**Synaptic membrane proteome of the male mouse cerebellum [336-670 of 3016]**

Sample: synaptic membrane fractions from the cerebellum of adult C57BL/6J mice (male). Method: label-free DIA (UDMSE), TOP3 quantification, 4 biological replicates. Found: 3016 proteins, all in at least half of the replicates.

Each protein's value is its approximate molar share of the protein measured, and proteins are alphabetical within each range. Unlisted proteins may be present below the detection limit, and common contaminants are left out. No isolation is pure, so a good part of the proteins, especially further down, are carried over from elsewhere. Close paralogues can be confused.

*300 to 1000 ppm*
• Aak1 AP2-associated protein kinase 1; annotated in: cell membrane and membrane
• Abcb1a ATP-dependent translocase ABCB1; annotated in: cell membrane and apical cell membrane
• Abcb8 Mitochondrial potassium channel ATP-binding subunit; annotated in: mitochondrion
• Ablim1 Actin-binding LIM protein 1; annotated in: cytoplasm and cytoskeleton
• Ablim2 Actin-binding LIM protein 2; annotated in: cytoplasm
• Ablim3 Actin-binding LIM protein 3; annotated in: cytoplasm
• Acaa2 3-ketoacyl-CoA thiolase, mitochondrial; annotated in: mitochondrion
• Acadvl Very long-chain specific acyl-CoA dehydrogenase, mitochondrial; annotated in: mitochondrion
• Acot7 Cytosolic acyl coenzyme A thioester hydrolase; annotated in: cytoplasm and cytosol
• Acsl5 Long-chain-fatty-acid--CoA ligase 5; annotated in: mitochondrion and endoplasmic reticulum
• Acsl6 Long-chain-fatty-acid--CoA ligase 6; annotated in: mitochondrion and peroxisome
• Acta2 Actin, aortic smooth muscle; annotated in: cytoplasm and cytoskeleton
• Actr2 Actin-related protein 2; annotated in: cytoplasm and cytoskeleton
• Adam22 Disintegrin and metalloproteinase domain-containing protein 22; annotated in: cell membrane and cell projection
• Add2 Beta-adducin; annotated in: cytoplasm and cytoskeleton
• Add3 Gamma-adducin; annotated in: cytoplasm and cytoskeleton
• Agk Acylglycerol kinase, mitochondrial; annotated in: mitochondrion
• Ahcyl2 Putative adenosylhomocysteinase 3; annotated in: cytoplasm and microsome
• Aifm1 Apoptosis-inducing factor 1, mitochondrial; annotated in: mitochondrion and cytoplasm
• Aldh1l1 Cytosolic 10-formyltetrahydrofolate dehydrogenase; annotated in: cytoplasm and cytosol
• Aldh3a2 Aldehyde dehydrogenase family 3 member A2; annotated in: membrane and microsome membrane
• Aldh5a1 Succinate-semialdehyde dehydrogenase, mitochondrial; annotated in: mitochondrion
• Aldh6a1 Methylmalonate-semialdehyde/malonate-semialdehyde dehydrogenase [acylating], mitochondrial; annotated in: mitochondrion
• Amph Amphiphysin; annotated in: cytoplasmic vesicle and secretory vesicle
• Ank3 Ankyrin-3; annotated in: cytoplasm and cytoskeleton
• Anp32a Acidic leucine-rich nuclear phosphoprotein 32 family member A; annotated in: nucleus and cytoplasm
• Anxa5 Annexin A5
• Anxa6 Annexin A6; annotated in: cytoplasm and melanosome
• Ap2a1 AP-2 complex subunit alpha-1; annotated in: cell membrane and membrane
• Ap2b1 AP-2 complex subunit beta; annotated in: cell membrane and membrane
• Apob Apolipoprotein B-100; annotated in: cytoplasm and secreted
• Arf3 ADP-ribosylation factor 3; annotated in: Golgi and cytoplasm
• Arhgdia Rho GDP-dissociation inhibitor 1; annotated in: cytoplasm
• Arpc1a Actin-related protein 2/3 complex subunit 1A; annotated in: cytoplasm and cytoskeleton
• Arpc2 Actin-related protein 2/3 complex subunit 2; annotated in: cytoplasm and cytoskeleton
• Arpc4 Actin-related protein 2/3 complex subunit 4; annotated in: cytoplasm and cytoskeleton
• Asph Aspartyl/asparaginyl beta-hydroxylase; annotated in: endoplasmic reticulum and sarcoplasmic reticulum membrane
• Atl1 Atlastin-1; annotated in: endoplasmic reticulum and Golgi
• Atl2 Atlastin-2; annotated in: endoplasmic reticulum
• Atp1b3 Sodium/potassium-transporting ATPase subunit beta-3; annotated in: apical cell membrane and basolateral cell membrane
• Atp2b4 Plasma membrane calcium-transporting ATPase 4; annotated in: membrane and cell projection
• Atp5mj ATP synthase F(0) complex subunit j, mitochondrial; annotated in: mitochondrion
• Atp6v1g1 V-type proton ATPase subunit G 1; annotated in: apical cell membrane
• Auh Methylglutaconyl-CoA hydratase, mitochondrial; annotated in: mitochondrion
• Bcas1 Breast carcinoma-amplified sequence 1 homolog; annotated in: cytoplasm
• Bdh1 D-beta-hydroxybutyrate dehydrogenase, mitochondrial; annotated in: mitochondrion
• Bin1 Myc box-dependent-interacting protein 1; annotated in: nucleus and cytoplasm
• Bpnt1 3'(2'),5'-bisphosphate nucleotidase 1
• Brca1 Breast cancer type 1 susceptibility protein homolog; annotated in: nucleus and chromosome
• C1qbp Complement component 1 Q subcomponent-binding protein, mitochondrial; annotated in: mitochondrion and nucleus
• Cacna2d2 Voltage-dependent calcium channel subunit alpha-2/delta-2; annotated in: membrane
• Cacng2 Voltage-dependent calcium channel gamma-2 subunit; annotated in: membrane and synapse
• Cadm2 Cell adhesion molecule 2; annotated in: cell membrane and synapse
• Cadm4 Cell adhesion molecule 4; annotated in: membrane
• Camk2a Calcium/calmodulin-dependent protein kinase type II subunit alpha; annotated in: cytoplasm and synapse
• Camk2g Calcium/calmodulin-dependent protein kinase type II subunit gamma; annotated in: sarcoplasmic reticulum membrane
• Cap1 Adenylyl cyclase-associated protein 1; annotated in: cell membrane
• Capza2 F-actin-capping protein subunit alpha-2
• Capzb F-actin-capping protein subunit beta; annotated in: cytoplasm and cytoskeleton
• Ccdc57 Coiled-coil domain-containing protein 57; annotated in: cytoplasm and cytoskeleton
• Cct3 T-complex protein 1 subunit gamma; annotated in: cytoplasm
• Cct4 T-complex protein 1 subunit delta; annotated in: cytoplasm and melanosome
• Cct5 T-complex protein 1 subunit epsilon; annotated in: cytoplasm and cytoskeleton
• Cct7 T-complex protein 1 subunit eta; annotated in: cytoplasm
• Cct8 T-complex protein 1 subunit theta; annotated in: cytoplasm and cytoskeleton
• Cd81 CD81 antigen; annotated in: cell membrane and basolateral cell membrane
• Cdc42 Cell division control protein 42 homolog; annotated in: cell membrane and midbody
• Cdc42ep4 Cdc42 effector protein 4; annotated in: endomembrane system and cytoplasm
• Cds2 Phosphatidate cytidylyltransferase 2; annotated in: endoplasmic reticulum
• Chchd3 MICOS complex subunit Mic19; annotated in: mitochondrion and cytoplasm
• Ckap5 Cytoskeleton-associated protein 5; annotated in: cytoplasm and cytoskeleton
• Clmn Calmin; annotated in: membrane and cytoplasm
• Clta Clathrin light chain A; annotated in: cytoplasmic vesicle membrane and membrane
• Cltb Clathrin light chain B; annotated in: cytoplasmic vesicle membrane and membrane
• Cnksr2 Connector enhancer of kinase suppressor of ras 2; annotated in: cytoplasm and membrane
• Cntnap1 Contactin-associated protein 1; annotated in: membrane and cell junction
• Cntrl Centriolin; annotated in: cytoplasm and cytoskeleton
• Cox6b1 Cytochrome c oxidase subunit 6B1; annotated in: mitochondrion
• Cox7a2 Cytochrome c oxidase subunit 7A2, mitochondrial; annotated in: mitochondrion
• Cplx2 Complexin-2; annotated in: cytoplasm and cytosol
• Ctbp1 C-terminal-binding protein 1; annotated in: cytoplasm and nucleus
• Ctnnb1 Catenin beta-1; annotated in: cytoplasm and nucleus
• Ctnnd1 Catenin delta-1; annotated in: cell junction and adherens junction
• Ctnnd2 Catenin delta-2; annotated in: nucleus and cell junction
• Ctsb Cathepsin B; annotated in: lysosome and melanosome
• Ctsd Cathepsin D; annotated in: lysosome and melanosome
• Cyb5b Cytochrome b5 type B; annotated in: mitochondrion
• Cyrib CYFIP-related Rac1 interactor B; annotated in: membrane and mitochondrion
• Dagla Diacylglycerol lipase-alpha; annotated in: cell membrane and cell projection
• Dbnl Drebrin-like protein; annotated in: cytoplasm and cytoskeleton
• Dctn1 Dynactin subunit 1; annotated in: cytoplasm and cytoskeleton
• Dctn2 Dynactin subunit 2; annotated in: cytoplasm and cytoskeleton
• Ddx17 Probable ATP-dependent RNA helicase DDX17; annotated in: nucleus and nucleolus
• Ddx6 Probable ATP-dependent RNA helicase DDX6; annotated in: cytoplasm and p-body
• Dlg2 Disks large homolog 2; annotated in: cell membrane and postsynaptic density
• Dlg4 Disks large homolog 4; annotated in: cell membrane and postsynaptic density
• Dmxl2 DmX-like protein 2; annotated in: cytoplasmic vesicle and secretory vesicle
• Dnah12 Dynein axonemal heavy chain 12; annotated in: cytoplasm and cytoskeleton
• Dnah3 Dynein axonemal heavy chain 3; annotated in: cytoplasm and cytoskeleton
• Dnah8 Dynein axonemal heavy chain 8; annotated in: cytoplasm and cytoskeleton
• Dnm3 Dynamin-3; annotated in: cytoplasm and cytoskeleton
• Dock6 Dedicator of cytokinesis protein 6; annotated in: cytoplasm and perinuclear region
• Dpp10 Inactive dipeptidyl peptidase 10; annotated in: cell membrane
• Dpysl3 Dihydropyrimidinase-related protein 3; annotated in: cytoplasm and cell projection
• Dync1i1 Cytoplasmic dynein 1 intermediate chain 1; annotated in: cytoplasm and chromosome
• Dynll1 Dynein light chain 1, cytoplasmic; annotated in: cytoplasm and cytoskeleton
• E0CYV9 Uncharacterized protein C4orf54 homolog
• Echs1 Enoyl-CoA hydratase, mitochondrial; annotated in: mitochondrion
• Eci1 Enoyl-CoA delta isomerase 1, mitochondrial; annotated in: mitochondrion
• Eef1d Elongation factor 1-delta; annotated in: nucleus
• Eif5a Eukaryotic translation initiation factor 5A-1; annotated in: cytoplasm and nucleus
• Epb41l1 Band 4.1-like protein 1; annotated in: cytoplasm and cytoskeleton
• Esyt2 Extended synaptotagmin-2; annotated in: cell membrane and endoplasmic reticulum
• Etfdh Electron transfer flavoprotein-ubiquinone oxidoreductase, mitochondrial; annotated in: mitochondrion
• Farp1 FERM, ARHGEF and pleckstrin domain-containing protein 1; annotated in: cell membrane and synapse
• Fasn Fatty acid synthase; annotated in: cytoplasm and melanosome
• Fbxo41 F-box only protein 41
• Fkbp8 Peptidyl-prolyl cis-trans isomerase FKBP8; annotated in: mitochondrion
• Fus RNA-binding protein FUS; annotated in: nucleus
• Gabra1 Gamma-aminobutyric acid receptor subunit alpha-1; annotated in: postsynaptic cell membrane and cell membrane
• Gabra6 Gamma-aminobutyric acid receptor subunit alpha-6; annotated in: postsynaptic cell membrane and cell membrane
• Gabrb2 Gamma-aminobutyric acid receptor subunit beta-2; annotated in: postsynaptic cell membrane and cell membrane
• Gad1 Glutamate decarboxylase 1
• Gdap1 Ganglioside-induced differentiation-associated protein 1; annotated in: mitochondrion and cytoplasm
• Gdap1l1 Ganglioside-induced differentiation-associated protein 1-like 1
• Gdi2 Rab GDP dissociation inhibitor beta; annotated in: cytoplasm and membrane
• Gk Glycerol kinase; annotated in: mitochondrion and nucleus
• Glrx5 Glutaredoxin-related protein 5, mitochondrial; annotated in: mitochondrion
• Gnai1 Guanine nucleotide-binding protein G(i) subunit alpha-1; annotated in: nucleus and cytoplasm
• Gnas Guanine nucleotide-binding protein G(s) subunit alpha isoforms XLas; annotated in: cell membrane and apical cell membrane
• Gnaz Guanine nucleotide-binding protein G(z) subunit alpha; annotated in: membrane
• Gnb5 Guanine nucleotide-binding protein subunit beta-5; annotated in: membrane
• Gng12 Guanine nucleotide-binding protein G(I)/G(S)/G(O) subunit gamma-12; annotated in: cell membrane
• Gng3 Guanine nucleotide-binding protein G(I)/G(S)/G(O) subunit gamma-3; annotated in: cell membrane
• Golga4 Golgin subfamily A member 4; annotated in: cytoplasm and Golgi
• Got1 Aspartate aminotransferase, cytoplasmic; annotated in: cytoplasm
• Gpd1 Glycerol-3-phosphate dehydrogenase [NAD(+)], cytoplasmic; annotated in: cytoplasm
• Gpi Glucose-6-phosphate isomerase; annotated in: cytoplasm and secreted
• Gpm6b Neuronal membrane glycoprotein M6-b; annotated in: membrane and cell membrane
• Gpr158 Metabotropic glycine receptor; annotated in: cell membrane and postsynaptic cell membrane
• Gprin1 G protein-regulated inducer of neurite outgrowth 1; annotated in: cell membrane and cell projection
• Gria1 Glutamate receptor 1; annotated in: cell membrane and endoplasmic reticulum
• Grid2ip Delphilin; annotated in: postsynaptic cell membrane and cell projection
• Grip1 Glutamate receptor-interacting protein 1; annotated in: membrane and cytoplasmic vesicle
• Grm1 Metabotropic glutamate receptor 1; annotated in: cell membrane and postsynaptic cell membrane
• H1-2 Histone H1.2; annotated in: nucleus and chromosome
• H2az2 Histone H2A.V; annotated in: nucleus and chromosome
• H3c1 Histone H3.1; annotated in: nucleus and chromosome
• Hadhb Trifunctional enzyme subunit beta, mitochondrial; annotated in: mitochondrion and endoplasmic reticulum
• Hars1 Histidine--tRNA ligase, cytoplasmic; annotated in: cytoplasm
• Hmgb1 High mobility group protein B1; annotated in: nucleus and cytoplasm
• Hnrnpa1 Heterogeneous nuclear ribonucleoprotein A1; annotated in: nucleus and cytoplasm
• Hnrnpa2b1 Heterogeneous nuclear ribonucleoproteins A2/B1; annotated in: nucleus and nucleoplasm
• Hnrnpa3 Heterogeneous nuclear ribonucleoprotein A3; annotated in: nucleus
• Hnrnph1 Heterogeneous nuclear ribonucleoprotein H; annotated in: nucleus and nucleoplasm
• Hsd17b4 Peroxisomal multifunctional enzyme type 2; annotated in: peroxisome
• Hspa12a Heat shock 70 kDa protein 12A; annotated in: cytoplasm and nucleus
• Hspa4 Heat shock 70 kDa protein 4; annotated in: cytoplasm
• Hspa4l Heat shock 70 kDa protein 4L; annotated in: cytoplasm and nucleus
• Hspe1 10 kDa heat shock protein, mitochondrial; annotated in: mitochondrion
• Hsph1 Heat shock protein 105 kDa; annotated in: cytoplasm and nucleus
• Iars2 Isoleucine--tRNA ligase, mitochondrial; annotated in: mitochondrion
• Inpp4a Inositol polyphosphate-4-phosphatase type I A; annotated in: early endosome membrane and recycling endosome membrane
• Iqsec1 IQ motif and SEC7 domain-containing protein 1; annotated in: cytoplasm and nucleus
• Itpr3 Inositol 1,4,5-trisphosphate-gated calcium channel ITPR3; annotated in: endoplasmic reticulum and cytoplasmic vesicle
• Kcna2 Potassium voltage-gated channel subfamily A member 2; annotated in: cell membrane and membrane
• Kcnd2 A-type voltage-gated potassium channel KCND2; annotated in: cell membrane and cell projection
• Kcnip4 Kv channel-interacting protein 4; annotated in: cell membrane and cytoplasm
• Kiaa1671 Uncharacterized protein KIAA1671
• Kif5c Kinesin heavy chain isoform 5C; annotated in: cytoplasm and cytoskeleton
• Kmt2a Histone-lysine N-methyltransferase 2A; annotated in: nucleus
• Kmt2c Histone-lysine N-methyltransferase 2C; annotated in: nucleus
• Kmt2d Histone-lysine N-methyltransferase 2D; annotated in: nucleus
• L1cam Neural cell adhesion molecule L1; annotated in: cell membrane and cell projection
• Ldha L-lactate dehydrogenase A chain; annotated in: cytoplasm
• Lgi1 Leucine-rich glioma-inactivated protein 1; annotated in: secreted and synapse
• Lin7a Protein lin-7 homolog A; annotated in: cell membrane and basolateral cell membrane
• Lnpep Leucyl-cystinyl aminopeptidase; annotated in: cell membrane and endomembrane system
• Lonp1 Lon protease homolog, mitochondrial; annotated in: mitochondrion
• Lrp1 Prolow-density lipoprotein receptor-related protein 1; annotated in: cell membrane and membrane
• Lrpap1 Alpha-2-macroglobulin receptor-associated protein; annotated in: rough endoplasmic reticulum lumen and endoplasmic reticulum
• Lrpprc Leucine-rich PPR motif-containing protein, mitochondrial; annotated in: mitochondrion and nucleus
• Macroh2a1 Core histone macro-H2A.1; annotated in: nucleus and chromosome
• Map2 Microtubule-associated protein 2; annotated in: cytoplasm and cytoskeleton
• Map4 Microtubule-associated protein 4; annotated in: cytoplasm and cytoskeleton
• Mcu Calcium uniporter protein, mitochondrial; annotated in: mitochondrion
• Med12 Mediator of RNA polymerase II transcription subunit 12; annotated in: nucleus
• Mga MAX gene-associated protein; annotated in: nucleus
• Mog Myelin-oligodendrocyte glycoprotein; annotated in: membrane
• Mpp2 MAGUK p55 subfamily member 2; annotated in: cell projection and dendrite
• Mpp3 MAGUK p55 subfamily member 3; annotated in: apical cell membrane and cell membrane
• Mtarc2 Mitochondrial amidoxime reducing component 2; annotated in: mitochondrion and peroxisome
• Mtpn Myotrophin; annotated in: cytoplasm and nucleus
• Myh11 Myosin-11; annotated in: melanosome and cytoplasm
• Myh9 Myosin-9; annotated in: cytoplasm and cytoskeleton
• Myl12b Myosin regulatory light chain 12B
• Myl6 Myosin light polypeptide 6
• Myo7a Unconventional myosin-VIIa; annotated in: cytoplasm and cell cortex
• Napa Alpha-soluble NSF attachment protein; annotated in: cell membrane
• Napg Gamma-soluble NSF attachment protein; annotated in: membrane and Golgi
• Nckap1 Nck-associated protein 1; annotated in: cell membrane and cell projection
• Ndrg3 Protein NDRG3
• Ndufa10 NADH dehydrogenase [ubiquinone] 1 alpha subcomplex subunit 10, mitochondrial; annotated in: mitochondrion
• Ndufa11 NADH dehydrogenase [ubiquinone] 1 alpha subcomplex subunit 11; annotated in: mitochondrion
• Ndufa2 NADH dehydrogenase [ubiquinone] 1 alpha subcomplex subunit 2; annotated in: mitochondrion
• Ndufa8 NADH dehydrogenase [ubiquinone] 1 alpha subcomplex subunit 8; annotated in: mitochondrion
• Ndufb10 NADH dehydrogenase [ubiquinone] 1 beta subcomplex subunit 10; annotated in: mitochondrion
• Ndufb2 NADH dehydrogenase [ubiquinone] 1 beta subcomplex subunit 2, mitochondrial; annotated in: mitochondrion
• Ndufb5 NADH dehydrogenase [ubiquinone] 1 beta subcomplex subunit 5, mitochondrial; annotated in: mitochondrion
• Ndufb6 NADH dehydrogenase [ubiquinone] 1 beta subcomplex subunit 6; annotated in: mitochondrion
• Ndufb7 NADH dehydrogenase [ubiquinone] 1 beta subcomplex subunit 7; annotated in: mitochondrion
• Ndufs5 NADH dehydrogenase [ubiquinone] iron-sulfur protein 5; annotated in: mitochondrion
• Ndufs6 NADH dehydrogenase [ubiquinone] iron-sulfur protein 6, mitochondrial; annotated in: mitochondrion
• Ndufs7 NADH dehydrogenase [ubiquinone] iron-sulfur protein 7, mitochondrial; annotated in: mitochondrion
• Nherf1 Na(+)/H(+) exchange regulatory cofactor NHE-RF1; annotated in: cytoplasm and apical cell membrane
• Nrcam Neuronal cell adhesion molecule; annotated in: cell membrane and cell projection
• Obscn Obscurin; annotated in: cytoplasm and myofibril
• P4hb Protein disulfide-isomerase; annotated in: endoplasmic reticulum and melanosome
• Palm Paralemmin-1; annotated in: cell membrane and cell projection
• Park7 Parkinson disease protein 7 homolog; annotated in: cell membrane and cytoplasm
• Pc Pyruvate carboxylase, mitochondrial; annotated in: mitochondrion
• Pcbp1 Poly(rC)-binding protein 1; annotated in: nucleus and cytoplasm
• Pcca Propionyl-CoA carboxylase alpha chain, mitochondrial; annotated in: mitochondrion
• Pclo Protein piccolo; annotated in: presynaptic active zone
• Pcp2 Purkinje cell protein 2
• Pdhx Pyruvate dehydrogenase protein X component, mitochondrial; annotated in: mitochondrion
• Pfkp ATP-dependent 6-phosphofructokinase, platelet type; annotated in: cytoplasm
• Phgdh D-3-phosphoglycerate dehydrogenase
• Phyhip Phytanoyl-CoA hydroxylase-interacting protein
• Piezo1 Piezo-type mechanosensitive ion channel component 1; annotated in: endoplasmic reticulum and cell membrane
• Plpp3 Phospholipid phosphatase 3; annotated in: cell membrane and basolateral cell membrane
• Ppp2ca Serine/threonine-protein phosphatase 2A catalytic subunit alpha isoform; annotated in: cytoplasm and nucleus
• Prdx1 Peroxiredoxin-1; annotated in: cytoplasm
• Prdx3 Thioredoxin-dependent peroxide reductase, mitochondrial; annotated in: mitochondrion and cytoplasm
• Prdx6 Peroxiredoxin-6; annotated in: cytoplasm and lysosome
• Prickle2 Prickle-like protein 2; annotated in: nucleus
• Prkacb cAMP-dependent protein kinase catalytic subunit beta; annotated in: cytoplasm and cell membrane
• Prkar2a cAMP-dependent protein kinase type II-alpha regulatory subunit; annotated in: cytoplasm and cell membrane
• Prkca Protein kinase C alpha type; annotated in: cytoplasm and cell membrane
• Prkdc DNA-dependent protein kinase catalytic subunit; annotated in: nucleus and nucleolus
• Prnp Major prion protein; annotated in: cell membrane and Golgi
• Prxl2a Peroxiredoxin-like 2A; annotated in: cytoplasm and secreted
• Psap Prosaposin; annotated in: secreted and lysosome
• Ptms Parathymosin
• Ptprz1 Receptor-type tyrosine-protein phosphatase zeta; annotated in: cell membrane and secreted
• Pura Transcriptional activator protein Pur-alpha; annotated in: nucleus
• Pygb Glycogen phosphorylase, brain form
• Qdpr Dihydropteridine reductase
• Rab11b Ras-related protein Rab-11B; annotated in: recycling endosome membrane and cytoplasmic vesicle
• Rab18 Ras-related protein Rab-18; annotated in: endoplasmic reticulum and Golgi
• Rab1b Ras-related protein Rab-1B; annotated in: cytoplasm and membrane
• Rab21 Ras-related protein Rab-21; annotated in: endoplasmic reticulum and Golgi
• Rab4a Ras-related protein Rab-4A; annotated in: membrane and cytoplasm
• Rab5a Ras-related protein Rab-5A; annotated in: cell membrane and early endosome membrane
• Rab5c Ras-related protein Rab-5C; annotated in: cell membrane and early endosome membrane
• Rabgap1 Rab GTPase-activating protein 1; annotated in: cytoplasm and cytosol
• Rala Ras-related protein Ral-A; annotated in: cell membrane and cleavage furrow
• Ranbp2 E3 SUMO-protein ligase RanBP2; annotated in: nucleus and nuclear pore complex
• Rap1b Ras-related protein Rap-1b; annotated in: cell membrane and cytoplasm
• Rapgef4 Rap guanine nucleotide exchange factor 4; annotated in: cytoplasm and membrane
• Rgs8 Regulator of G-protein signaling 8; annotated in: cell membrane and membrane
• Rhob Rho-related GTP-binding protein RhoB; annotated in: late endosome membrane and cell membrane
• Rhot1 Mitochondrial Rho GTPase 1; annotated in: mitochondrion
• Rims1 Regulating synaptic membrane exocytosis protein 1; annotated in: cell membrane and synapse
• Rmdn3 Regulator of microtubule dynamics protein 3; annotated in: mitochondrion and cytoplasm
• Rnf213 E3 ubiquitin-protein ligase RNF213; annotated in: cytoplasm and cytosol
• Rogdi Protein rogdi homolog; annotated in: nucleus and presynapse
• Rpl10 Large ribosomal subunit protein uL16; annotated in: cytoplasm
• Rpl12 Large ribosomal subunit protein uL11; annotated in: cytoplasm
• Rpl19 Large ribosomal subunit protein eL19; annotated in: cytoplasm
• Rpl3 Large ribosomal subunit protein uL3; annotated in: nucleus and nucleolus
• Rpl32 Large ribosomal subunit protein eL32; annotated in: cytoplasm
• Rpl5 Large ribosomal subunit protein uL18; annotated in: cytoplasm and nucleus
• Rpl7 Large ribosomal subunit protein uL30; annotated in: cytoplasm
• Rpl7a Large ribosomal subunit protein eL8; annotated in: cytoplasm
• Rplp0 Large ribosomal subunit protein uL10; annotated in: nucleus and cytoplasm
• Rps3 Small ribosomal subunit protein uS3; annotated in: cytoplasm and nucleus
• Rps3a Small ribosomal subunit protein eS1; annotated in: cytoplasm and nucleus
• Rps4x Small ribosomal subunit protein eS4; annotated in: cytoplasm and nucleus
• Rps8 Small ribosomal subunit protein eS8; annotated in: cytoplasm and membrane
• Rtn3 Reticulon-3; annotated in: endoplasmic reticulum and Golgi
• Ryr1 Ryanodine receptor 1; annotated in: sarcoplasmic reticulum membrane
• Ryr3 Ryanodine receptor 3; annotated in: sarcoplasmic reticulum membrane
• S100b Protein S100-B; annotated in: cytoplasm and nucleus
• Sacm1l Phosphatidylinositol-3-phosphatase SAC1; annotated in: endoplasmic reticulum and Golgi
• Scamp1 Secretory carrier-associated membrane protein 1; annotated in: Golgi and recycling endosome membrane
• Sccpdh Saccharopine dehydrogenase-like oxidoreductase
• Scn2b Sodium channel regulatory subunit beta-2; annotated in: cell membrane and cell projection
• Sdhb Succinate dehydrogenase [ubiquinone] iron-sulfur subunit, mitochondrial; annotated in: mitochondrion
• Sec22b Vesicle-trafficking protein SEC22b; annotated in: endoplasmic reticulum and Golgi
• Septin2 Septin-2; annotated in: cytoplasm and cytoskeleton
• Septin4 Septin-4; annotated in: cytoplasm and cell projection
• Septin6 Septin-6; annotated in: cytoplasm and cytoskeleton
• Sf3a3 Splicing factor 3A subunit 3; annotated in: nucleus
• Sfpq Splicing factor, proline- and glutamine-rich; annotated in: nucleus and cytoplasm
• Sfxn1 Sideroflexin-1; annotated in: mitochondrion
• Sfxn5 Sideroflexin-5; annotated in: mitochondrion
• Shank1 SH3 and multiple ankyrin repeat domains protein 1; annotated in: cytoplasm and synapse
• Shank2 SH3 and multiple ankyrin repeat domains protein 2; annotated in: apical cell membrane and cytoplasm
• Skp1 S-phase kinase-associated protein 1
• Slc12a2 Solute carrier family 12 member 2; annotated in: basolateral cell membrane
• Slc25a14 Brain mitochondrial carrier protein 1; annotated in: mitochondrion
• Slc2a1 Solute carrier family 2, facilitated glucose transporter member 1; annotated in: cell membrane and photoreceptor inner segment
• Slc2a3 Solute carrier family 2, facilitated glucose transporter member 3; annotated in: cell membrane and perikaryon
• Slc32a1 Vesicular inhibitory amino acid transporter; annotated in: cytoplasmic vesicle membrane and presynapse
• Slc8a1 Sodium/calcium exchanger 1; annotated in: cell membrane
• Snca Alpha-synuclein; annotated in: cytoplasm and membrane
• Sod2 Superoxide dismutase [Mn], mitochondrial; annotated in: mitochondrion
• Sptb Spectrin beta chain, erythrocytic; annotated in: cytoplasm and cytoskeleton
• Stip1 Stress-induced-phosphoprotein 1; annotated in: cytoplasm and nucleus
• Stk24 Serine/threonine-protein kinase 24; annotated in: cytoplasm and nucleus
• Sv2b Synaptic vesicle glycoprotein 2B; annotated in: cytoplasmic vesicle and secretory vesicle
• Syngr3 Synaptogyrin-3; annotated in: cytoplasmic vesicle and secretory vesicle
• Synj1 Synaptojanin-1; annotated in: cytoplasm and perinuclear region
• Syt12 Synaptotagmin-12; annotated in: cytoplasmic vesicle and secretory vesicle
• Tagln3 Transgelin-3
• Tcp1 T-complex protein 1 subunit alpha; annotated in: cytoplasm and cytosol
• Tmem163 Transmembrane protein 163; annotated in: cytoplasmic vesicle and secretory vesicle
• Tmod2 Tropomodulin-2; annotated in: cytoplasm and cytoskeleton
• Tomm40 Mitochondrial import receptor subunit TOM40 homolog; annotated in: mitochondrion
• Tppp Tubulin polymerization-promoting protein; annotated in: Golgi and cytoplasm
• Tspan2 Tetraspanin-2; annotated in: membrane
• Tspan7 Tetraspanin-7; annotated in: membrane
• Ttyh1 Protein tweety homolog 1; annotated in: cell membrane
• Txn Thioredoxin; annotated in: nucleus and cytoplasm
• Ubxn4 UBX domain-containing protein 4; annotated in: endoplasmic reticulum and nucleus
• Uchl1 Ubiquitin carboxyl-terminal hydrolase isozyme L1; annotated in: cytoplasm and endoplasmic reticulum
• Uqcrq Cytochrome b-c1 complex subunit 8; annotated in: mitochondrion
• Vapb Vesicle-associated membrane protein-associated protein B; annotated in: endoplasmic reticulum
• Vcan Versican core protein; annotated in: secreted and extracellular space
• Vwa8 von Willebrand factor A domain-containing protein 8; annotated in: mitochondrion
• Wdr1 WD repeat-containing protein 1; annotated in: cytoplasm and cytoskeleton
• Wiz Protein Wiz; annotated in: nucleus
• Zc3h13 Zinc finger CCCH domain-containing protein 13; annotated in: nucleus and nucleoplasm
• Zzef1 Zinc finger ZZ-type and EF-hand domain-containing protein 1